**Rho termination factor-like N-terminal domain-containing protein (PA14_64490) in Pseudomonas aeruginosa**

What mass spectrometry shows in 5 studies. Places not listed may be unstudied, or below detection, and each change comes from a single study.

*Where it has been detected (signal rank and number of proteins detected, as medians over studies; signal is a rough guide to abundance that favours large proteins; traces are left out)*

* cultured cells — #1500 of 2600 (4 studies, 680 to 2300)

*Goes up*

* 10 h vs 1 h of growth — Pseudomonas aeruginosa PA14 liquid cultures — 1.9x (n=4)

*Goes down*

* 10 µM calprotectin vs untreated — Pseudomonas aeruginosa PA14 cells grown in metal-replete chemically defined medium — 2.1x (n=5)
* nutrient-replete growth vs 48 h nitrogen starvation — Pseudomonas aeruginosa UCBPP-PA14 cells in MOPS minimal medium — 14x (n=4)